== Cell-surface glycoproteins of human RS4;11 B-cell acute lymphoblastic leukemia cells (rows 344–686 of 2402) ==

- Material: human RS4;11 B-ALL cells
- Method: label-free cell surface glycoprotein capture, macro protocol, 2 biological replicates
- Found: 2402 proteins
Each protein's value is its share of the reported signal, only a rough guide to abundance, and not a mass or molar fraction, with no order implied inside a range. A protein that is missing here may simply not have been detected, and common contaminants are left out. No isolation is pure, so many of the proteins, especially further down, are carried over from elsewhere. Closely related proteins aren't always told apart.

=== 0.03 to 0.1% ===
- Aconitate hydratase, mitochondrial (ACO2) | annotated in: mitochondrion
- Disintegrin and metalloproteinase domain-containing protein 17 (ADAM17) | annotated in: cell membrane
- Adenylate cyclase type 6 (ADCY6) | annotated in: cell membrane and cell projection
- Adhesion G protein-coupled receptor E5 (ADGRE5) | annotated in: cell membrane and secreted
- Rho guanine nucleotide exchange factor 2 (ARHGEF2) | annotated in: cytoplasm and cytoskeleton
- Basal cell adhesion molecule (BCAM) | annotated in: cell membrane
- Bone morphogenetic protein receptor type-2 (BMPR2) | annotated in: cell membrane
- T-complex protein 1 subunit beta (CCT2) | annotated in: cytoplasm
- Complement decay-accelerating factor (CD55) | annotated in: cell membrane and secreted
- Lymphocyte function-associated antigen 3 (CD58) | annotated in: cell membrane
- B-cell differentiation antigen CD72 (CD72) | annotated in: membrane
- T-cell surface protein tactile (CD96) | annotated in: membrane
- Cadherin EGF LAG seven-pass G-type receptor 2 (CELSR2) | annotated in: cell membrane
- Claudin domain-containing protein 1 (CLDND1) | annotated in: cell junction and tight junction
- Coatomer subunit alpha (COPA) | annotated in: cytoplasm and Golgi
- Coatomer subunit gamma-1 (COPG1) | annotated in: cytoplasm and Golgi
- Catenin alpha-1 (CTNNA1) | annotated in: cytoplasm and cytoskeleton
- CTP synthase 1 (CTPS1) | annotated in: cytoplasm and cytosol
- Aspartate--tRNA ligase, cytoplasmic (DARS1) | annotated in: cytoplasm and cytosol
- Dolichyl-diphosphooligosaccharide--protein glycosyltransferase 48 kDa subunit (DDOST) | annotated in: endoplasmic reticulum
- ATP-dependent RNA helicase DDX3X (DDX3X) | annotated in: cell membrane and nucleus
- Dihydrolipoyllysine-residue succinyltransferase component of 2-oxoglutarate dehydrogenase complex, mitochondrial (DLST) | annotated in: mitochondrion and nucleus
- Delta(3,5)-Delta(2,4)-dienoyl-CoA isomerase, mitochondrial (ECH1) | annotated in: mitochondrion and peroxisome
- Elongation factor 1-gamma (EEF1G)
- Ephrin-B1 (EFNB1) | annotated in: cell membrane and membrane raft
- Protein FAM171A1 (FAM171A1) | annotated in: cell membrane
- Protein FAM234A (FAM234A) | annotated in: membrane
- Glutaryl-CoA dehydrogenase, mitochondrial (GCDH) | annotated in: mitochondrion
- Stalled ribosome sensor GCN1 (GCN1) | annotated in: cytoplasm
- Guanine nucleotide-binding protein-like 3 (GNL3) | annotated in: nucleus and nucleolus
- General transcription factor II-I (GTF2I) | annotated in: cytoplasm and nucleus
- Heterogeneous nuclear ribonucleoprotein A0 (HNRNPA0) | annotated in: nucleus
- Heterogeneous nuclear ribonucleoprotein R (HNRNPR) | annotated in: nucleus and microsome
- Heterogeneous nuclear ribonucleoprotein U-like protein 1 (HNRNPUL1) | annotated in: nucleus
- 3-hydroxyacyl-CoA dehydrogenase type-2 (HSD17B10) | annotated in: mitochondrion
- Very-long-chain 3-oxoacyl-CoA reductase (HSD17B12) | annotated in: endoplasmic reticulum
- 10 kDa heat shock protein, mitochondrial (HSPE1) | annotated in: mitochondrion
- Gamma-interferon-inducible protein 16 (IFI16) | annotated in: nucleus and cytoplasm
- Immunoglobulin superfamily member 3 (IGSF3) | annotated in: membrane
- Interleukin enhancer-binding factor 3 (ILF3) | annotated in: nucleus and nucleolus
- Inositol 1,4,5-triphosphate receptor associated 2 (IRAG2) | annotated in: cytoplasm and endoplasmic reticulum
- ER lumen protein-retaining receptor 1 (KDELR1) | annotated in: Golgi and cytoplasmic vesicle
- Neural cell adhesion molecule L1 (L1CAM) | annotated in: cell membrane and cell projection
- Mitochondrial carrier homolog 2 (MTCH2) | annotated in: mitochondrion
- Myb-binding protein 1A (MYBBP1A) | annotated in: cytoplasm and nucleus
- Unconventional myosin-XVIIIa (MYO18A) | annotated in: Golgi and cytoplasm
- NADH dehydrogenase [ubiquinone] iron-sulfur protein 3, mitochondrial (NDUFS3) | annotated in: mitochondrion
- BOS complex subunit NOMO2 (NOMO2/NOMO3) | annotated in: endoplasmic reticulum
- Non-POU domain-containing octamer-binding protein (NONO) | annotated in: nucleus and nucleolus
- Neurogenic locus notch homolog protein 1 (NOTCH1) | annotated in: cell membrane and late endosome membrane
- Neurogenic locus notch homolog protein 2 (NOTCH2) | annotated in: cell membrane and nucleus
- Neuropilin-2 (NRP2) | annotated in: membrane and secreted
- Poly(rC)-binding protein 2 (PCBP2) | annotated in: nucleus and cytoplasm
- Protocadherin-9 (PCDH9) | annotated in: cell membrane
- Phosphoenolpyruvate carboxykinase [GTP], mitochondrial (PCK2) | annotated in: mitochondrion
- Pyruvate dehydrogenase E1 component subunit beta, mitochondrial (PDHB) | annotated in: mitochondrion
- ATP-dependent 6-phosphofructokinase, platelet type (PFKP) | annotated in: cytoplasm
- Podocalyxin (PODXL) | annotated in: apical cell membrane and cell projection
- Receptor-type tyrosine-protein phosphatase eta (PTPRJ) | annotated in: cell membrane and cell projection
- Receptor-type tyrosine-protein phosphatase kappa (PTPRK) | annotated in: cell junction and adherens junction
- Receptor-type tyrosine-protein phosphatase S (PTPRS) | annotated in: cell membrane and cell projection
- RNA-binding protein 14 (RBM14) | annotated in: nucleus and nucleolus
- Inactive tyrosine-protein kinase transmembrane receptor ROR1 (ROR1) | annotated in: membrane and cell projection
- Large ribosomal subunit protein uL11 (RPL12) | annotated in: cytoplasm
- Large ribosomal subunit protein eL27 (RPL27) | annotated in: cytoplasm and cytosol
- Large ribosomal subunit protein uL2 (RPL8) | annotated in: cytoplasm
- Small ribosomal subunit protein eS4, X isoform (RPS4X) | annotated in: cytoplasm and nucleus
- Small ribosomal subunit protein eS7 (RPS7) | annotated in: cytoplasm and cytoskeleton
- Lysosome membrane protein 2 (SCARB2) | annotated in: lysosome
- Signaling threshold-regulating transmembrane adapter 1 (SIT1) | annotated in: cell membrane
- Sodium-dependent phosphate transporter 1 (SLC20A1) | annotated in: cell membrane
- Zinc transporter ZIP6 (SLC39A6) | annotated in: cell membrane and cell projection
- Cationic amino acid transporter 2 (SLC7A2) | annotated in: cell membrane
- Cationic amino acid transporter 3 (SLC7A3) | annotated in: cell membrane
- Small nuclear ribonucleoprotein Sm D1 (SNRPD1) | annotated in: cytoplasm and cytosol
- Small nuclear ribonucleoprotein Sm D2 (SNRPD2) | annotated in: cytoplasm and cytosol
- Mitochondrial inner membrane m-AAA protease component paraplegin (SPG7) | annotated in: mitochondrion
- Kunitz-type protease inhibitor 1 (SPINT1) | annotated in: secreted and cytoplasm
- Serine/arginine repetitive matrix protein 2 (SRRM2) | annotated in: nucleus
- Dolichyl-diphosphooligosaccharide--protein glycosyltransferase subunit STT3A (STT3A) | annotated in: endoplasmic reticulum
- Very-long-chain enoyl-CoA reductase (TECR) | annotated in: endoplasmic reticulum
- Transmembrane protein 132A (TMEM132A) | annotated in: Golgi and endoplasmic reticulum
- Nucleoprotein TPR (TPR) | annotated in: nucleus and nuclear pore complex
- Transient receptor potential cation channel subfamily V member 2 (TRPV2) | annotated in: cell membrane and cytoplasm
- E3 ubiquitin-protein ligase UHRF1 (UHRF1) | annotated in: nucleus
- Cytochrome b-c1 complex subunit 1, mitochondrial (UQCRC1) | annotated in: mitochondrion
- Zinc finger protein 512 (ZNF512) | annotated in: nucleus

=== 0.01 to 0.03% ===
- ATP-binding cassette sub-family D member 3 (ABCD3) | annotated in: peroxisome
- ATP-binding cassette sub-family F member 2 (ABCF2)
- 3-ketoacyl-CoA thiolase, mitochondrial (ACAA2) | annotated in: mitochondrion
- ATP-citrate synthase (ACLY) | annotated in: cytoplasm and cytosol
- Double-stranded RNA-specific adenosine deaminase (ADAR) | annotated in: cytoplasm and nucleus
- Adenylate cyclase type 3 (ADCY3) | annotated in: cell membrane and cytoplasm
- Adenylate cyclase type 9 (ADCY9) | annotated in: cell membrane
- Adhesion G protein-coupled receptor A3 (ADGRA3) | annotated in: membrane
- Activity-dependent neuroprotector homeobox protein (ADNP) | annotated in: nucleus and chromosome
- Mitochondrial inner membrane m-AAA protease component AFG3L2 (AFG3L2) | annotated in: mitochondrion
- Protein ELYS (AHCTF1) | annotated in: cytoplasm and nucleus
- Delta-1-pyrroline-5-carboxylate synthase (ALDH18A1) | annotated in: mitochondrion
- Aldehyde dehydrogenase X, mitochondrial (ALDH1B1) | annotated in: mitochondrion
- Polyamine-transporting ATPase 13A3 (ATP13A3) | annotated in: recycling endosome membrane and early endosome membrane
- Sodium/potassium-transporting ATPase subunit beta-1 (ATP1B1) | annotated in: cell membrane and apical cell membrane
- Plasma membrane calcium-transporting ATPase 4 (ATP2B4) | annotated in: cell membrane and cell projection
- ATP synthase peripheral stalk subunit b, mitochondrial (ATP5PB) | annotated in: mitochondrion
- ATP synthase peripheral stalk subunit OSCP, mitochondrial (ATP5PO) | annotated in: mitochondrion
- Copper-transporting ATPase 1 (ATP7A) | annotated in: Golgi and cell membrane
- D-beta-hydroxybutyrate dehydrogenase, mitochondrial (BDH1) | annotated in: mitochondrion
- Butyrophilin subfamily 2 member A1 (BTN2A1) | annotated in: membrane
- Complement component 1 Q subcomponent-binding protein, mitochondrial (C1QBP) | annotated in: mitochondrion and nucleus
- Calcium/calmodulin-dependent protein kinase type II subunit delta (CAMK2D) | annotated in: cell membrane and sarcolemma
- Calpain-1 catalytic subunit (CAPN1) | annotated in: cytoplasm and cell membrane
- Cell cycle and apoptosis regulator protein 2 (CCAR2) | annotated in: nucleus and cytoplasm
- T-complex protein 1 subunit epsilon (CCT5) | annotated in: cytoplasm and cytoskeleton
- T-complex protein 1 subunit zeta (CCT6A) | annotated in: cytoplasm
- T-complex protein 1 subunit theta (CCT8) | annotated in: cytoplasm and cytoskeleton
- CD151 antigen (CD151) | annotated in: cell membrane
- Endosialin (CD248) | annotated in: membrane
- Membrane cofactor protein (CD46) | annotated in: cytoplasmic vesicle and secretory vesicle
- CD70 antigen (CD70) | annotated in: cell membrane
- CD99 antigen-like protein 2 (CD99L2) | annotated in: cell membrane and cell junction
- CCAAT/enhancer-binding protein zeta (CEBPZ) | annotated in: nucleus
- Cadherin EGF LAG seven-pass G-type receptor 1 (CELSR1) | annotated in: cell membrane
- Cytochrome c oxidase subunit 6A1, mitochondrial (COX6A1) | annotated in: mitochondrion
- Cytochrome c oxidase subunit 6C (COX6C) | annotated in: mitochondrion
- Citrate synthase, mitochondrial (CS) | annotated in: mitochondrion
- Exportin-2 (CSE1L) | annotated in: cytoplasm and nucleus
- Transcriptional repressor CTCF (CTCF) | annotated in: nucleus and nucleoplasm
- Dipeptidyl peptidase 1 (CTSC) | annotated in: lysosome
- Cytoplasmic FMR1-interacting protein 1 (CYFIP1) | annotated in: cytoplasm and perinuclear region
- ATP-dependent RNA helicase DDX24 (DDX24) | annotated in: cytoplasm and nucleus
- Derlin-1 (DERL1) | annotated in: endoplasmic reticulum
- DnaJ homolog subfamily A member 1 (DNAJA1) | annotated in: membrane and cytoplasm
- Dipeptidase 1 (DPEP1) | annotated in: apical cell membrane and cell projection
- Desmoplakin (DSP) | annotated in: cell junction and desmosome
- Dynein light chain 1, cytoplasmic (DYNLL1) | annotated in: cytoplasm and cytoskeleton
- Transcription factor COE1 (EBF1) | annotated in: nucleus
- Eukaryotic translation initiation factor 3 subunit A (EIF3A) | annotated in: cytoplasm
- Eukaryotic translation initiation factor 3 subunit D (EIF3D) | annotated in: cytoplasm
- Eukaryotic translation initiation factor 3 subunit F (EIF3F) | annotated in: cytoplasm
- ER membrane protein complex subunit 1 (EMC1) | annotated in: endoplasmic reticulum
- Epithelial membrane protein 3 (EMP3) | annotated in: membrane
- Endoplasmic reticulum aminopeptidase 1 (ERAP1) | annotated in: endoplasmic reticulum
- Endoplasmic reticulum-Golgi intermediate compartment protein 1 (ERGIC1) | annotated in: endoplasmic reticulum and Golgi
- Erlin-1 (ERLIN1) | annotated in: endoplasmic reticulum
- Endothelial cell-selective adhesion molecule (ESAM) | annotated in: cell junction and adherens junction
- Extended synaptotagmin-1 (ESYT1) | annotated in: endoplasmic reticulum and cell membrane
- Protein EVI2B (EVI2B) | annotated in: membrane
- Acyl-CoA 6-desaturase (FADS2) | annotated in: endoplasmic reticulum
- Protein FAM171A2 (FAM171A2) | annotated in: membrane
- Choline/ethanolamine transporter FLVCR1 (FLVCR1) | annotated in: cell membrane and mitochondrion
- Fibronectin (FN1) | annotated in: secreted and extracellular space
- Folylpolyglutamate synthase, mitochondrial (FPGS) | annotated in: mitochondrion and cytoplasm
- Polypeptide N-acetylgalactosaminyltransferase 2 (GALNT2) | annotated in: Golgi and secreted
- Trifunctional purine biosynthetic protein adenosine-3 (GART)
- Transcriptional repressor p66-beta (GATAD2B) | annotated in: nucleus and chromosome
- Gem-associated protein 5 (GEMIN5) | annotated in: nucleus and nucleoplasm
- Glutamine--fructose-6-phosphate aminotransferase [isomerizing] 1 (GFPT1)
- Gamma-glutamyl hydrolase (GGH) | annotated in: secreted and extracellular space
- Guanine nucleotide-binding protein G(I)/G(S)/G(T) subunit beta-1 (GNB1)
- Guanine nucleotide-binding protein G(I)/G(S)/G(T) subunit beta-2 (GNB2) | annotated in: cytoplasm and perinuclear region
- GTP-binding protein 4 (GTPBP4) | annotated in: nucleus and nucleolus
- Granzyme A (GZMA) | annotated in: secreted and cytoplasmic granule
- Histone H1.5 (H1-5) | annotated in: nucleus and chromosome
- Histone H2B type 2-E (H2BC21/H2BC3/H2BC17/…) | annotated in: nucleus and chromosome
- Very-long-chain (3R)-3-hydroxyacyl-CoA dehydratase 3 (HACD3) | annotated in: endoplasmic reticulum
- Hydroxyacyl-coenzyme A dehydrogenase, mitochondrial (HADH) | annotated in: mitochondrion
- HEAT repeat-containing protein 1 (HEATR1) | annotated in: nucleus and nucleolus
- Hexokinase-1 (HK1) | annotated in: mitochondrion and cytoplasm
- Heterogeneous nuclear ribonucleoprotein U-like protein 2 (HNRNPUL2) | annotated in: nucleus
- Heterochromatin protein 1-binding protein 3 (HP1BP3) | annotated in: nucleus and chromosome
- E3 ubiquitin-protein ligase HUWE1 (HUWE1) | annotated in: cytoplasm and nucleus
- Isoleucine--tRNA ligase, mitochondrial (IARS2) | annotated in: mitochondrion
- Intercellular adhesion molecule 1 (ICAM1) | annotated in: membrane
- Immunoglobulin lambda-like polypeptide 1 (IGLL1) | annotated in: endoplasmic reticulum and secreted
- Interleukin-17 receptor A (IL17RA) | annotated in: cell membrane and secreted
- MICOS complex subunit MIC60 (IMMT) | annotated in: mitochondrion
- Inosine-5'-monophosphate dehydrogenase 2 (IMPDH2) | annotated in: cytoplasm and nucleus
- Ras GTPase-activating-like protein IQGAP1 (IQGAP1) | annotated in: cell membrane and nucleus
- Integrin alpha-6 (ITGA6) | annotated in: cell membrane
- Integrin alpha-V (ITGAV) | annotated in: cell membrane and cell junction
- Lysine--tRNA ligase (KARS1) | annotated in: cytoplasm and cytosol
- KH domain-containing, RNA-binding, signal transduction-associated protein 1 (KHDRBS1) | annotated in: nucleus and cytoplasm
- Far upstream element-binding protein 2 (KHSRP) | annotated in: nucleus and cytoplasm
- Kinesin-like protein KIF16B (KIF16B) | annotated in: cytoplasm and cytoskeleton
- Putative keratin-87 protein (KRT87P)
- Lysosome-associated membrane glycoprotein 2 (LAMP2) | annotated in: lysosome and endosome membrane
- Leucine--tRNA ligase, cytoplasmic (LARS1) | annotated in: cytoplasm
- Ribosomal biogenesis protein LAS1L (LAS1L) | annotated in: nucleus and nucleolus
- Plastin-2 (LCP1) | annotated in: cytoplasm and cytoskeleton
- L-lactate dehydrogenase A chain (LDHA) | annotated in: cytoplasm
- L-lactate dehydrogenase B chain (LDHB) | annotated in: cytoplasm and mitochondrion
- Leukocyte immunoglobulin-like receptor subfamily B member 4 (LILRB4) | annotated in: cell membrane
- Protein ERGIC-53 (LMAN1) | annotated in: endoplasmic reticulum and Golgi
- Vesicular integral-membrane protein VIP36 (LMAN2) | annotated in: endoplasmic reticulum and Golgi
- Lon protease homolog, mitochondrial (LONP1) | annotated in: mitochondrion
- Leucine-rich repeat-containing protein 15 (LRRC15) | annotated in: cell membrane
- Leucine-rich repeat-containing protein 59 (LRRC59) | annotated in: microsome membrane and endoplasmic reticulum
- Volume-regulated anion channel subunit LRRC8B (LRRC8B) | annotated in: cell membrane and endoplasmic reticulum
- Putative RNA-binding protein Luc7-like 2 (LUC7L2) | annotated in: nucleus and nucleoplasm
- Cation-dependent mannose-6-phosphate receptor (M6PR) | annotated in: lysosome
- Methionine--tRNA ligase, cytoplasmic (MARS1) | annotated in: cytoplasm and cytosol
- DNA replication licensing factor MCM4 (MCM4) | annotated in: nucleus and chromosome
- DNA replication licensing factor MCM6 (MCM6) | annotated in: nucleus and chromosome
- Malate dehydrogenase, mitochondrial (MDH2) | annotated in: mitochondrion
- Lactadherin (MFGE8) | annotated in: membrane and secreted
- Myelin protein zero-like protein 1 (MPZL1) | annotated in: membrane
- Small ribosomal subunit protein mS22 (MRPS22) | annotated in: mitochondrion
- C-1-tetrahydrofolate synthase, cytoplasmic (MTHFD1) | annotated in: cytoplasm
- Myosin-10 (MYH10) | annotated in: cell projection and lamellipodium
- Myosin light polypeptide 6 (MYL6)
- Unconventional myosin-Ib (MYO1B)
- Nicotinamide phosphoribosyltransferase (NAMPT) | annotated in: nucleus and cytoplasm
- Condensin complex subunit 1 (NCAPD2) | annotated in: nucleus and cytoplasm
- BOS complex subunit NCLN (NCLN) | annotated in: endoplasmic reticulum
- Nucleoporin NDC1 (NDC1) | annotated in: nucleus and nuclear pore complex
- NADH dehydrogenase [ubiquinone] 1 alpha subcomplex subunit 10, mitochondrial (NDUFA10) | annotated in: mitochondrion
- NADH dehydrogenase [ubiquinone] 1 alpha subcomplex subunit 13 (NDUFA13) | annotated in: mitochondrion and nucleus
- NADH dehydrogenase [ubiquinone] iron-sulfur protein 2, mitochondrial (NDUFS2) | annotated in: mitochondrion
- Protein NipSnap homolog 1 (NIPSNAP1) | annotated in: mitochondrion
- Nucleolar complex protein 2 homolog (NOC2L) | annotated in: nucleus and nucleoplasm
- Nucleolar complex protein 3 homolog (NOC3L) | annotated in: nucleus and nucleolus
- Polynucleotide 5'-hydroxyl-kinase NOL9 (NOL9) | annotated in: nucleus and nucleolus
- 28S rRNA (cytosine(4447)-C(5))-methyltransferase (NOP2) | annotated in: nucleus and nucleolus
- NPC intracellular cholesterol transporter 1 (NPC1) | annotated in: late endosome membrane and lysosome
- Puromycin-sensitive aminopeptidase (NPEPPS) | annotated in: cytoplasm and cytosol
- Nuclear pore complex protein Nup107 (NUP107) | annotated in: nucleus and nuclear pore complex
- Nuclear pore complex protein Nup133 (NUP133) | annotated in: nucleus and nuclear pore complex
- Nuclear pore complex protein Nup155 (NUP155) | annotated in: nucleus and nuclear pore complex
- Nuclear pore complex protein Nup160 (NUP160) | annotated in: nucleus and nuclear pore complex
- Nucleoporin NUP188 (NUP188) | annotated in: nucleus and nuclear pore complex
- Nuclear pore complex protein Nup85 (NUP85) | annotated in: nucleus and nuclear pore complex
- Dynamin-like GTPase OPA1, mitochondrial (OPA1) | annotated in: mitochondrion
- Succinyl-CoA:3-ketoacid coenzyme A transferase 1, mitochondrial (OXCT1) | annotated in: mitochondrion
- S-geranylgeranyl-glutathione receptor P2RY8 (P2RY8) | annotated in: cell membrane
- Bifunctional phosphoribosylaminoimidazole carboxylase/phosphoribosylaminoimidazole succinocarboxamide synthetase (PAICS)
- Protein-L-isoaspartate(D-aspartate) O-methyltransferase (PCMT1) | annotated in: cytoplasm and cytosol
- Protein RRP5 homolog (PDCD11) | annotated in: nucleus and nucleolus
- Sister chromatid cohesion protein PDS5 homolog A (PDS5A) | annotated in: nucleus
- Sister chromatid cohesion protein PDS5 homolog B (PDS5B) | annotated in: nucleus
- Proline-, glutamic acid- and leucine-rich protein 1 (PELP1) | annotated in: nucleus and nucleolus
- Pescadillo homolog (PES1) | annotated in: nucleus and nucleolus
- ATP-dependent 6-phosphofructokinase, muscle type (PFKM) | annotated in: cytoplasm
- Profilin-1 (PFN1) | annotated in: cytoplasm and cytoskeleton
- PHD finger protein 6 (PHF6) | annotated in: nucleus and nucleolus
- Urokinase plasminogen activator surface receptor (PLAUR) | annotated in: cell membrane and cell projection
- Inorganic pyrophosphatase (PPA1) | annotated in: cytoplasm
- Serine/threonine-protein phosphatase 2A catalytic subunit alpha isoform (PPP2CA/PPP2CB) | annotated in: cytoplasm and nucleus
- Serine/threonine-protein phosphatase 2A 65 kDa regulatory subunit A alpha isoform (PPP2R1A) | annotated in: cytoplasm and nucleus
- Peroxiredoxin-2 (PRDX2) | annotated in: cytoplasm
- Thioredoxin-dependent peroxide reductase, mitochondrial (PRDX3) | annotated in: mitochondrion and cytoplasm
- Protein arginine N-methyltransferase 1 (PRMT1) | annotated in: nucleus and nucleoplasm
- Major prion protein (PRNP) | annotated in: cell membrane and Golgi
- Pre-mRNA-processing factor 19 (PRPF19) | annotated in: nucleus and nucleoplasm
- Pre-mRNA-processing factor 40 homolog A (PRPF40A) | annotated in: nucleus
- Pre-mRNA-processing factor 6 (PRPF6) | annotated in: nucleus and nucleoplasm
- 26S proteasome non-ATPase regulatory subunit 3 (PSMD3)
- Polypyrimidine tract-binding protein 1 (PTBP1) | annotated in: nucleus
- Tyrosine-protein phosphatase non-receptor type 6 (PTPN6) | annotated in: cytoplasm and nucleus
- Peroxidasin homolog (PXDN) | annotated in: secreted and extracellular space
- Ras-related protein Rab-14 (RAB14) | annotated in: recycling endosome and early endosome membrane
- Ras-related protein Rab-1A (RAB1A) | annotated in: Golgi and endoplasmic reticulum
- Ras-related protein Rab-7a (RAB7A) | annotated in: cytoplasmic vesicle and phagosome membrane
- Ras-related C3 botulinum toxin substrate 1 (RAC1) | annotated in: cell membrane and melanosome
- Ras-related C3 botulinum toxin substrate 2 (RAC2) | annotated in: cytoplasm
- Double-strand-break repair protein rad21 homolog (RAD21) | annotated in: nucleus and chromosome
- RNA-binding protein Raly (RALY) | annotated in: nucleus
- Ras-related protein Rap-1b (RAP1B/RAP1BL) | annotated in: cell membrane and cytoplasm
- Arginine--tRNA ligase, cytoplasmic (RARS1) | annotated in: cytoplasm and cytosol
- Histone-binding protein RBBP4 (RBBP4) | annotated in: nucleus and chromosome
- RNA-binding protein 25 (RBM25) | annotated in: nucleus and cytoplasm
- Protein RCC2 (RCC2) | annotated in: nucleus and nucleolus
- Reversion-inducing cysteine-rich protein with Kazal motifs (RECK) | annotated in: cell membrane
- Replication factor C subunit 5 (RFC5) | annotated in: nucleus
- Large ribosomal subunit protein eL22 (RPL22) | annotated in: cytoplasm
- Large ribosomal subunit protein eL30 (RPL30) | annotated in: cytoplasm
- Large ribosomal subunit protein eL34 (RPL34) | annotated in: cytoplasm and cytosol
- Large ribosomal subunit protein eL6 (RPL6) | annotated in: cytoplasm and cytosol
- Ribosomal protein uL30-like (RPL7L1)
- Large ribosomal subunit protein P1 (RPLP1)
- Small ribosomal subunit protein uS15 (RPS13) | annotated in: cytoplasm and nucleus
- Small ribosomal subunit protein eS17 (RPS17) | annotated in: cytoplasm and nucleus
- Small ribosomal subunit protein uS13 (RPS18) | annotated in: cytoplasm
- RRP12-like protein (RRP12) | annotated in: nucleus and nucleolus
- Ribosomal L1 domain-containing protein 1 (RSL1D1) | annotated in: nucleus and nucleolus
- RNA-splicing ligase RtcB homolog (RTCB) | annotated in: nucleus and cytoplasm
- Reticulon-4 receptor (RTN4R) | annotated in: cell membrane and membrane raft
- Runt-related transcription factor 1 (RUNX1) | annotated in: nucleus
- Syndecan-1 (SDC1) | annotated in: membrane and secreted
- Syndecan-2 (SDC2) | annotated in: membrane
- Protein transport protein Sec61 subunit alpha isoform 1 (SEC61A1) | annotated in: endoplasmic reticulum
- Semaphorin-4C (SEMA4C) | annotated in: postsynaptic density membrane and cytoplasmic vesicle
- Splicing factor 3B subunit 3 (SF3B3) | annotated in: nucleus
- Sideroflexin-1 (SFXN1) | annotated in: mitochondrion
- Solute carrier family 12 member 6 (SLC12A6) | annotated in: cell membrane and basolateral cell membrane
- Mitochondrial dicarboxylate carrier (SLC25A10) | annotated in: mitochondrion
- Electrogenic aspartate/glutamate antiporter SLC25A13, mitochondrial (SLC25A13) | annotated in: mitochondrion
- Sulfate transporter (SLC26A2) | annotated in: cell membrane and apical cell membrane
- Solute carrier family 26 member 6 (SLC26A6) | annotated in: cell membrane and apical cell membrane
- Large neutral amino acids transporter small subunit 3 (SLC43A1) | annotated in: cell membrane and apical cell membrane
- Sodium- and chloride-dependent taurine transporter (SLC6A6) | annotated in: cell membrane
- SWI/SNF-related matrix-associated actin-dependent regulator of chromatin subfamily A member 4 (SMARCA4) | annotated in: nucleus
- Structural maintenance of chromosomes protein 1A (SMC1A) | annotated in: nucleus and chromosome
- Structural maintenance of chromosomes protein 2 (SMC2) | annotated in: nucleus and cytoplasm
- Structural maintenance of chromosomes protein 3 (SMC3) | annotated in: nucleus and chromosome
- Structural maintenance of chromosomes protein 4 (SMC4) | annotated in: nucleus and cytoplasm
- Staphylococcal nuclease domain-containing protein 1 (SND1) | annotated in: cytoplasm and nucleus
- U1 small nuclear ribonucleoprotein 70 kDa (SNRNP70) | annotated in: nucleus and nucleoplasm
- Small nuclear ribonucleoprotein-associated protein N (SNRPN/SNRPB) | annotated in: nucleus
- Protein SON (SON) | annotated in: nucleus
- Spectrin beta chain, non-erythrocytic 2 (SPTBN2) | annotated in: cytoplasm and cytoskeleton
- Helicase SRCAP (SRCAP) | annotated in: nucleus
- Serine/arginine repetitive matrix protein 1 (SRRM1) | annotated in: nucleus
- Serine/arginine-rich splicing factor 7 (SRSF7) | annotated in: nucleus and cytoplasm
- Translocon-associated protein subunit alpha (SSR1) | annotated in: endoplasmic reticulum
- Metalloreductase STEAP3 (STEAP3) | annotated in: endosome membrane
- Stomatin-like protein 2, mitochondrial (STOML2) | annotated in: cell membrane and mitochondrion
- SURP and G-patch domain-containing protein 2 (SUGP2) | annotated in: nucleus
- SUN domain-containing protein 2 (SUN2) | annotated in: nucleus and endosome membrane
- FACT complex subunit SPT16 (SUPT16H) | annotated in: nucleus and chromosome
- Surfeit locus protein 4 (SURF4) | annotated in: endoplasmic reticulum and Golgi
- Heterogeneous nuclear ribonucleoprotein Q (SYNCRIP) | annotated in: cytoplasm and microsome
- Transmembrane 9 superfamily member 3 (TM9SF3) | annotated in: membrane
- Calcium load-activated calcium channel (TMCO1) | annotated in: endoplasmic reticulum and Golgi
- Transmembrane emp24 domain-containing protein 10 (TMED10) | annotated in: endoplasmic reticulum and Golgi
- Transmembrane emp24 domain-containing protein 7 (TMED7) | annotated in: endoplasmic reticulum and Golgi
- Transmembrane emp24 domain-containing protein 9 (TMED9) | annotated in: endoplasmic reticulum and Golgi
- Transmembrane protein 33 (TMEM33) | annotated in: endoplasmic reticulum and melanosome
- Lamina-associated polypeptide 2, isoform alpha (TMPO) | annotated in: nucleus and chromosome
- Mitochondrial import receptor subunit TOM70 (TOMM70) | annotated in: mitochondrion
- DNA topoisomerase 1 (TOP1) | annotated in: nucleus and nucleolus
- tRNA methyltransferase 10 homolog C (TRMT10C) | annotated in: mitochondrion
- Tubulin beta-3 chain (TUBB3) | annotated in: cytoplasm and cytoskeleton
- Tubulin beta-4A chain (TUBB4A) | annotated in: cytoplasm and cytoskeleton
- Tubulin beta-6 chain (TUBB6) | annotated in: cytoplasm and cytoskeleton
- Tubulin gamma-1 chain (TUBG1/TUBG2) | annotated in: cytoplasm and cytoskeleton
- U2 snRNP-associated SURP motif-containing protein (U2SURP) | annotated in: nucleus
- Ubiquitin-like modifier-activating enzyme 1 (UBA1) | annotated in: cytoplasm and mitochondrion
- Regulator of nonsense transcripts 1 (UPF1) | annotated in: cytoplasm and p-body
- Small subunit processome component 20 homolog (UTP20) | annotated in: nucleus and nucleolus
- Valine--tRNA ligase (VARS1)
- Non-selective voltage-gated ion channel VDAC1 (VDAC1) | annotated in: mitochondrion and cell membrane
- Protein Wnt-16 (WNT16) | annotated in: secreted and extracellular space
- 14-3-3 protein zeta/delta (YWHAZ) | annotated in: cytoplasm and melanosome